rcnR, Transcriptional repressor RcnR in Escherichia coli

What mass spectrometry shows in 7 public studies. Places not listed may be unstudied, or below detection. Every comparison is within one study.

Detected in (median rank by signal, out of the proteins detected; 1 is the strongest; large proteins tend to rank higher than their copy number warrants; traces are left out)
- cultured cells — rank 1300 of 2200 (5 studies, 490 to 1600)
- cultured cells (Escherichia coli with Escherichia virus T7) — rank 1900 of 2700 (1 study)

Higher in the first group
- uropathogenic Escherichia coli CFT073 cells grown in MOPS glucose minimal medium | fur ryhB double deletion vs wild type, anaerobic growth | 2.4× (n=3)
- Escherichia coli K-12 MG1655 cells grown in MOPS glucose minimal medium | fur deletion vs wild type, anaerobic growth | 2.7× (n=3)
- Escherichia coli K-12 MG1655 cells grown in MOPS glucose minimal medium | fur ryhB double deletion vs wild type, anaerobic growth | 3× (n=3)
- Escherichia coli K-12 MG1655 cells grown in MOPS glucose minimal medium | fur deletion vs wild type, aerobic growth | 2.2× (n=3)
- Escherichia coli ATCC 25922 grown to early stationary phase in Mueller-Hinton broth | nitroxoline-resistant mutant M7 vs wild type | 1.9× (n=4)

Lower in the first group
- uropathogenic Escherichia coli CFT073 cells grown in MOPS glucose minimal medium | aerobic vs anaerobic growth, wild type | 2.5× (n=3)
- Escherichia coli K-12 MG1655 cells grown in MOPS glucose minimal medium | aerobic vs anaerobic growth, wild type | 1.9× (n=3)
- Escherichia coli K-12 MG1655 cells grown in Gutnick minimal medium and nitrogen-starved for 24 h | hfq deletion vs wild type | 1.4× (n=3)